NUCB1, Nucleobindin 1 in Chlorocebus sabaeus

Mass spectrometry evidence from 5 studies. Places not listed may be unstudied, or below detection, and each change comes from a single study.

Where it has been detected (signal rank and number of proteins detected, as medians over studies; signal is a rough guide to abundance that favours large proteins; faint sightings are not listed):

- Vero E6 cells (Chlorocebus sabaeus with Severe acute respiratory syndrome coronavirus 2) — rank 890 of 4300 (4 studies, 360 to 4000)
- COS-7 cells — rank 2100 of 7900 (1 study)
- Vero E6 cells — rank 2000 of 5100 (2 studies, 110 to 3800)